ynjB Protein YnjB in Escherichia coli

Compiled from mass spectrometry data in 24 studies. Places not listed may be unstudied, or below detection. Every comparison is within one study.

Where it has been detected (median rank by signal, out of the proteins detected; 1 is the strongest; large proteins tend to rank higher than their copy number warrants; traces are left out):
* cultured cells [rank 1300 of 2200 (19 studies, middle half 1000 to 1500)]
* biofilm [rank 1500 of 2400 (1 study)]

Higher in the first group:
* dnaKJ deletion vs wild type [Escherichia coli MG1655 cells grown in LB]: 1.8-fold (n=2)
* early stationary phase vs exponential phase [Escherichia coli K-12 DH5α cells grown in M9LB medium]: 1.5-fold (n=3)
* nitroxoline-resistant mutant M7 vs wild type [Escherichia coli ATCC 25922 grown to early stationary phase in Mueller-Hinton broth]: 1.8-fold (n=4)

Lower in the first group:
* aerobic vs anaerobic growth, wild type [Escherichia coli K-12 MG1655 cells grown in MOPS glucose minimal medium]: 6.2-fold (n=3)
* 90 min outgrowth vs stationary phase (0 min) [Escherichia coli K-12 cells growing in LB]: 3.4-fold (n=2)
* hfq deletion vs wild type [Escherichia coli K-12 MG1655 cells grown in Gutnick minimal medium and nitrogen-starved for 24 h]: 1.3-fold (n=3)

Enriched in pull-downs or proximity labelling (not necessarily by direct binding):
* Ap3A photoaffinity probe with UV vs beads only [streptavidin pull-downs from wild-type Escherichia coli cell lysate]: quantified only in Ap3A probe (n=3)
* Ap3A photoaffinity probe vs control compound con-1 [streptavidin pull-downs from wild-type Escherichia coli cell lysate]: quantified only in Ap3A probe (n=3)